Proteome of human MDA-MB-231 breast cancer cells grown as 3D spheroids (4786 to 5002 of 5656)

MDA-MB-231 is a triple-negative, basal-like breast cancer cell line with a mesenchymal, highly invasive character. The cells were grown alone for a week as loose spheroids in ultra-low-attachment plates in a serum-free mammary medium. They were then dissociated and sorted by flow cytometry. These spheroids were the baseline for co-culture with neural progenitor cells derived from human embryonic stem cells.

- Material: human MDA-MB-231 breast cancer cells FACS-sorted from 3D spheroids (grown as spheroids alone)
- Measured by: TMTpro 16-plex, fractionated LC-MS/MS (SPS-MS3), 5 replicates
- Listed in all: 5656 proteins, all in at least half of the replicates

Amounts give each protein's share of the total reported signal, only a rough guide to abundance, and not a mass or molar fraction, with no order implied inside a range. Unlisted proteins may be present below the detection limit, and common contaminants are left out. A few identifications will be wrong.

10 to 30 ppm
{"gene": "AAGAB", "protein": "Alpha- and gamma-adaptin-binding protein p34"}
{"gene": "ABCD3", "protein": "ATP-binding cassette sub-family D member 3"}
{"gene": "ABLIM3", "protein": "Actin-binding LIM protein 3"}
{"gene": "ABTB1", "protein": "Ankyrin repeat and BTB/POZ domain-containing protein 1"}
{"gene": "ACAD10", "protein": "Acyl-CoA dehydrogenase family member 10"}
{"gene": "ACD", "protein": "Adrenocortical dysplasia protein homolog"}
{"gene": "AGO1", "protein": "Protein argonaute-1"}
{"gene": "AHDC1", "protein": "Transcription factor Gibbin"}
{"gene": "ALG5", "protein": "Dolichyl-phosphate beta-glucosyltransferase"}
{"gene": "AMPD3", "protein": "AMP deaminase 3"}
{"gene": "ANK2", "protein": "Ankyrin-2"}
{"gene": "ANKLE2", "protein": "Ankyrin repeat and LEM domain-containing protein 2"}
{"gene": "AP5Z1", "protein": "AP-5 complex subunit zeta-1"}
{"gene": "ATAD3C", "protein": "ATPase family AAA domain-containing protein 3C"}
{"gene": "ATM", "protein": "Serine-protein kinase ATM"}
{"gene": "ATP5ME", "protein": "ATP synthase F(0) complex subunit e, mitochondrial"}
{"gene": "BCL10", "protein": "B-cell lymphoma/leukemia 10"}
{"gene": "BLOC1S4", "protein": "Biogenesis of lysosome-related organelles complex 1 subunit 4"}
{"gene": "BORCS5", "protein": "BLOC-1-related complex subunit 5"}
{"gene": "BSDC1", "protein": "BSD domain-containing protein 1"}
{"gene": "BST2", "protein": "Bone marrow stromal antigen 2"}
{"gene": "C8orf82", "protein": "UPF0598 protein C8orf82"}
{"gene": "CADPS2", "protein": "Calcium-dependent secretion activator 2"}
{"gene": "CASP9", "protein": "Caspase-9"}
{"gene": "CCDC92", "protein": "Coiled-coil domain-containing protein 92"}
{"gene": "CCND1", "protein": "G1/S-specific cyclin-D1"}
{"gene": "CCNY", "protein": "Cyclin-Y"}
{"gene": "CDC42", "protein": "Cell division control protein 42 homolog"}
{"gene": "CES2", "protein": "Cocaine esterase"}
{"gene": "CHRAC1", "protein": "Chromatin accessibility complex protein 1"}
{"gene": "CHSY1", "protein": "Chondroitin sulfate synthase 1"}
{"gene": "CIZ1", "protein": "Cip1-interacting zinc finger protein"}
{"gene": "COLGALT2", "protein": "Procollagen galactosyltransferase 2"}
{"gene": "CPA4", "protein": "Carboxypeptidase A4"}
{"gene": "CSPP1", "protein": "Centrosome and spindle pole-associated protein 1"}
{"gene": "CXADR", "protein": "Coxsackievirus and adenovirus receptor"}
{"gene": "DR1", "protein": "Protein Dr1"}
{"gene": "DROSHA", "protein": "Ribonuclease 3"}
{"gene": "DUSP4", "protein": "Dual specificity protein phosphatase 4"}
{"gene": "EMC1", "protein": "ER membrane protein complex subunit 1"}
{"gene": "ERCC6", "protein": "DNA excision repair protein ERCC-6"}
{"gene": "EXD2", "protein": "Exonuclease 3'-5' domain-containing protein 2"}
{"gene": "FAM111A", "protein": "Serine protease FAM111A"}
{"gene": "FBXL17", "protein": "F-box/LRR-repeat protein 17"}
{"gene": "FHIP1A", "protein": "FHF complex subunit HOOK-interacting protein 1A"}
{"gene": "FOCAD", "protein": "Focadhesin"}
{"gene": "GDAP2", "protein": "Ganglioside-induced differentiation-associated protein 2"}
{"gene": "GEMIN6", "protein": "Gem-associated protein 6"}
{"gene": "GMEB2", "protein": "Glucocorticoid modulatory element-binding protein 2"}
{"gene": "GPC1", "protein": "Glypican-1"}
{"gene": "GTPBP6", "protein": "Putative GTP-binding protein 6"}
{"gene": "HIVEP3", "protein": "Transcription factor HIVEP3"}
{"gene": "HSD17B12", "protein": "Very-long-chain 3-oxoacyl-CoA reductase"}
{"gene": "HSP90AA2P", "protein": "Heat shock protein HSP 90-alpha A2"}
{"gene": "IFT122", "protein": "Intraflagellar transport protein 122 homolog"}
{"gene": "IFT172", "protein": "Intraflagellar transport protein 172 homolog"}
{"gene": "IFT20", "protein": "Intraflagellar transport protein 20 homolog"}
{"gene": "IGF1R", "protein": "Insulin-like growth factor 1 receptor"}
{"gene": "IL17RA", "protein": "Interleukin-17 receptor A"}
{"gene": "IP6K1", "protein": "Inositol hexakisphosphate kinase 1"}
{"gene": "IRS2", "protein": "Insulin receptor substrate 2"}
{"gene": "ITFG1", "protein": "T-cell immunomodulatory protein"}
{"gene": "JMJD1C", "protein": "Probable JmjC domain-containing histone demethylation protein 2C"}
{"gene": "KAT2A", "protein": "Histone acetyltransferase KAT2A"}
{"gene": "KCMF1", "protein": "E3 ubiquitin-protein ligase KCMF1"}
{"gene": "KSR1", "protein": "Kinase suppressor of Ras 1"}
{"gene": "LIX1L", "protein": "LIX1-like protein"}
{"gene": "LMTK2", "protein": "Serine/threonine-protein kinase LMTK2"}
{"gene": "LPCAT1", "protein": "Lysophosphatidylcholine acyltransferase 1"}
{"gene": "LYN", "protein": "Tyrosine-protein kinase Lyn"}
{"gene": "LYRM9", "protein": "LYR motif-containing protein 9"}
{"gene": "MCM10", "protein": "Protein MCM10 homolog"}
{"gene": "MED13L", "protein": "Mediator of RNA polymerase II transcription subunit 13-like"}
{"gene": "MED29", "protein": "Mediator of RNA polymerase II transcription subunit 29"}
{"gene": "MIB2", "protein": "E3 ubiquitin-protein ligase MIB2"}
{"gene": "MIER2", "protein": "Mesoderm induction early response protein 2"}
{"gene": "MKNK1", "protein": "MAP kinase-interacting serine/threonine-protein kinase 1"}
{"gene": "MLX", "protein": "Max-like protein X"}
{"gene": "NBR1", "protein": "Next to BRCA1 gene 1 protein"}
{"gene": "NEDD1", "protein": "Protein NEDD1"}
{"gene": "NGRN", "protein": "Neugrin"}
{"gene": "NHSL1", "protein": "NHS-like protein 1"}
{"gene": "NME3", "protein": "Nucleoside diphosphate kinase 3"}
{"gene": "NR2C2", "protein": "Nuclear receptor subfamily 2 group C member 2"}
{"gene": "NRP2", "protein": "Neuropilin-2"}
{"gene": "NT5C3B", "protein": "7-methylguanosine phosphate-specific 5'-nucleotidase"}
{"gene": "NUP210", "protein": "Nuclear pore membrane glycoprotein 210"}
{"gene": "NXT1", "protein": "NTF2-related export protein 1"}
{"gene": "PCYOX1L", "protein": "Prenylcysteine oxidase 1-like"}
{"gene": "PHF1", "protein": "PHD finger protein 1"}
{"gene": "PIAS2", "protein": "E3 SUMO-protein ligase PIAS2"}
{"gene": "POLR2D", "protein": "DNA-directed RNA polymerase II subunit RPB4"}
{"gene": "POLR3G", "protein": "DNA-directed RNA polymerase III subunit RPC7"}
{"gene": "POLR3K", "protein": "DNA-directed RNA polymerase III subunit RPC10"}
{"gene": "Q9BZD3", "protein": ""}
{"gene": "RBBP9", "protein": "Serine hydrolase RBBP9"}
{"gene": "RBKS", "protein": "Ribokinase"}
{"gene": "RBM38", "protein": "RNA-binding protein 38"}
{"gene": "RBMX2", "protein": "RNA-binding motif protein, X-linked 2"}
{"gene": "RFXANK", "protein": "DNA-binding protein RFXANK"}
{"gene": "RGL1", "protein": "Ral guanine nucleotide dissociation stimulator-like 1"}
{"gene": "RMI2", "protein": "RecQ-mediated genome instability protein 2"}
{"gene": "RPP25", "protein": "Ribonuclease P protein subunit p25"}
{"gene": "RUNDC1", "protein": "RUN domain-containing protein 1"}
{"gene": "RXRA", "protein": "Retinoic acid receptor RXR-alpha"}
{"gene": "SCAMP2", "protein": "Secretory carrier-associated membrane protein 2"}
{"gene": "SCRN3", "protein": "Secernin-3"}
{"gene": "SLC17A5", "protein": "Sialin"}
{"gene": "SLC25A12", "protein": "Electrogenic aspartate/glutamate antiporter SLC25A12, mitochondrial"}
{"gene": "SLC26A6", "protein": "Solute carrier family 26 member 6"}
{"gene": "SLC35E1", "protein": "Solute carrier family 35 member E1"}
{"gene": "SLC7A6OS", "protein": "Probable RNA polymerase II nuclear localization protein SLC7A6OS"}
{"gene": "SLX9", "protein": "Ribosome biogenesis protein SLX9 homolog"}
{"gene": "SNTB1", "protein": "Beta-1-syntrophin"}
{"gene": "SOWAHC", "protein": "Ankyrin repeat domain-containing protein SOWAHC"}
{"gene": "STX12", "protein": "Syntaxin-12"}
{"gene": "STXBP4", "protein": "Syntaxin-binding protein 4"}
{"gene": "TAB2", "protein": "TGF-beta-activated kinase 1 and MAP3K7-binding protein 2"}
{"gene": "TADA2B", "protein": "Transcriptional adapter 2-beta"}
{"gene": "TAF1", "protein": "Transcription initiation factor TFIID subunit 1"}
{"gene": "TAF5", "protein": "Transcription initiation factor TFIID subunit 5"}
{"gene": "TAGLN3", "protein": "Transgelin-3"}
{"gene": "TANGO6", "protein": "Transport and Golgi organization protein 6 homolog"}
{"gene": "TCF12", "protein": "Transcription factor 12"}
{"gene": "TCHP", "protein": "Trichoplein keratin filament-binding protein"}
{"gene": "TCP11L1", "protein": "T-complex protein 11-like protein 1"}
{"gene": "TFB1M", "protein": "Dimethyladenosine transferase 1, mitochondrial"}
{"gene": "TFPT", "protein": "TCF3 fusion partner"}
{"gene": "TGFBR2", "protein": "TGF-beta receptor type-2"}
{"gene": "TGS1", "protein": "Trimethylguanosine synthase"}
{"gene": "THOC6", "protein": "THO complex subunit 6"}
{"gene": "TMEM33", "protein": "Transmembrane protein 33"}
{"gene": "TPPP", "protein": "Tubulin polymerization-promoting protein"}
{"gene": "TRAF5", "protein": "TNF receptor-associated factor 5"}
{"gene": "TRMT10A", "protein": "tRNA methyltransferase 10 homolog A"}
{"gene": "TRMT2A", "protein": "tRNA (uracil-5-)-methyltransferase homolog A"}
{"gene": "TRMU", "protein": "Mitochondrial tRNA-specific 2-thiouridylase 1"}
{"gene": "TTC19", "protein": "Tetratricopeptide repeat protein 19, mitochondrial"}
{"gene": "UBXN4", "protein": "UBX domain-containing protein 4"}
{"gene": "UHRF2", "protein": "E3 ubiquitin-protein ligase UHRF2"}
{"gene": "ULK1", "protein": "Serine/threonine-protein kinase ULK1"}
{"gene": "VMA12", "protein": "Vacuolar ATPase assembly protein VMA12"}
{"gene": "VMA22", "protein": "Vacuolar ATPase assembly protein VMA22"}
{"gene": "VPS72", "protein": "Vacuolar protein sorting-associated protein 72 homolog"}
{"gene": "WDFY1", "protein": "WD repeat and FYVE domain-containing protein 1"}
{"gene": "WDR46", "protein": "WD repeat-containing protein 46"}
{"gene": "WDR59", "protein": "GATOR2 complex protein WDR59"}
{"gene": "WRAP73", "protein": "WD repeat-containing protein WRAP73"}
{"gene": "WRN", "protein": "Bifunctional 3'-5' exonuclease/ATP-dependent helicase WRN"}
{"gene": "WWC1", "protein": "Protein KIBRA"}
{"gene": "YBEY", "protein": "Endoribonuclease YbeY"}
{"gene": "YIPF6", "protein": "Protein YIPF6"}
{"gene": "YPEL5", "protein": "Protein yippee-like 5"}
{"gene": "ZER1", "protein": "Protein zer-1 homolog"}
{"gene": "ZNF22", "protein": "Zinc finger protein 22"}
{"gene": "ZNF687", "protein": "Zinc finger protein 687"}

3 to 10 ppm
{"gene": "ABCC1", "protein": "Multidrug resistance-associated protein 1"}
{"gene": "ALS2", "protein": "Alsin"}
{"gene": "AP4E1", "protein": "AP-4 complex subunit epsilon-1"}
{"gene": "AP5S1", "protein": "AP-5 complex subunit sigma-1"}
{"gene": "ARSB", "protein": "Arylsulfatase B"}
{"gene": "C12orf57", "protein": "Protein C10"}
{"gene": "C6orf132", "protein": "Uncharacterized protein C6orf132"}
{"gene": "CCDC82", "protein": "Coiled-coil domain-containing protein 82"}
{"gene": "CD74", "protein": "HLA class II histocompatibility antigen gamma chain"}
{"gene": "CEMIP2", "protein": "Cell surface hyaluronidase CEMIP2"}
{"gene": "CHKB", "protein": "Choline/ethanolamine kinase"}
{"gene": "COQ7", "protein": "NADPH-dependent 3-demethoxyubiquinone 3-hydroxylase, mitochondrial"}
{"gene": "CTIF", "protein": "CBP80/20-dependent translation initiation factor"}
{"gene": "DCAF10", "protein": "DDB1- and CUL4-associated factor 10"}
{"gene": "DGKA", "protein": "Diacylglycerol kinase alpha"}
{"gene": "EEIG2", "protein": "EEIG family member 2"}
{"gene": "EPHX2", "protein": "Bifunctional epoxide hydrolase 2"}
{"gene": "ERCC5", "protein": "DNA excision repair protein ERCC-5"}
{"gene": "F11R", "protein": "Junctional adhesion molecule A"}
{"gene": "FBLIM1", "protein": "Filamin-binding LIM protein 1"}
{"gene": "FKBP14", "protein": "Peptidyl-prolyl cis-trans isomerase FKBP14"}
{"gene": "FRMD8", "protein": "FERM domain-containing protein 8"}
{"gene": "FSD1", "protein": "Fibronectin type III and SPRY domain-containing protein 1"}
{"gene": "GATAD1", "protein": "GATA zinc finger domain-containing protein 1"}
{"gene": "GPN3", "protein": "GPN-loop GTPase 3"}
{"gene": "GSPT2", "protein": "Eukaryotic peptide chain release factor GTP-binding subunit ERF3B"}
{"gene": "HABP4", "protein": "Intracellular hyaluronan-binding protein 4"}
{"gene": "HAUS1", "protein": "HAUS augmin-like complex subunit 1"}
{"gene": "KIF20B", "protein": "Kinesin-like protein KIF20B"}
{"gene": "LDHD", "protein": "Probable D-lactate dehydrogenase, mitochondrial"}
{"gene": "MAP3K3", "protein": "Mitogen-activated protein kinase kinase kinase 3"}
{"gene": "MED26", "protein": "Mediator of RNA polymerase II transcription subunit 26"}
{"gene": "NCAPG2", "protein": "Condensin-2 complex subunit G2"}
{"gene": "NFIX", "protein": "Nuclear factor 1 X-type"}
{"gene": "NRBF2", "protein": "Nuclear receptor-binding factor 2"}
{"gene": "OSBPL1A", "protein": "Oxysterol-binding protein-related protein 1"}
{"gene": "PAPOLG", "protein": "Poly(A) polymerase gamma"}
{"gene": "PDCD2L", "protein": "Programmed cell death protein 2-like"}
{"gene": "PGGT1B", "protein": "Geranylgeranyl transferase type-1 subunit beta"}
{"gene": "PIAS1", "protein": "E3 SUMO-protein ligase PIAS1"}
{"gene": "PMS1", "protein": "PMS1 protein homolog 1"}
{"gene": "PMS2P11", "protein": "Putative postmeiotic segregation increased 2-like protein 11"}
{"gene": "PTCD2", "protein": "Pentatricopeptide repeat-containing protein 2, mitochondrial"}
{"gene": "RGS12", "protein": "Regulator of G-protein signaling 12"}
{"gene": "RRN3", "protein": "RNA polymerase I-specific transcription initiation factor RRN3"}
{"gene": "RUSC1", "protein": "AP-4 complex accessory subunit RUSC1"}
{"gene": "SDC4", "protein": "Syndecan-4"}
{"gene": "SETMAR", "protein": "Histone-lysine N-methyltransferase SETMAR"}
{"gene": "SLC16A3", "protein": "Monocarboxylate transporter 4"}
{"gene": "SLFN5", "protein": "Schlafen family member 5"}
{"gene": "SUPT3H", "protein": "Transcription initiation protein SPT3 homolog"}
{"gene": "TANGO2", "protein": "Transport and Golgi organization protein 2 homolog"}
{"gene": "TFE3", "protein": "Transcription factor E3"}
{"gene": "TMA16", "protein": "Translation machinery-associated protein 16"}
{"gene": "TMOD2", "protein": "Tropomodulin-2"}
{"gene": "TRMT11", "protein": "tRNA (guanine(10)-N(2))-methyltransferase TRMT11"}
{"gene": "TTF2", "protein": "Transcription termination factor 2"}
{"gene": "UBXN2A", "protein": "UBX domain-containing protein 2A"}
{"gene": "VWA8", "protein": "von Willebrand factor A domain-containing protein 8"}
{"gene": "ZBTB8OS", "protein": "Protein archease"}
{"gene": "ZFYVE19", "protein": "Abscission/NoCut checkpoint regulator"}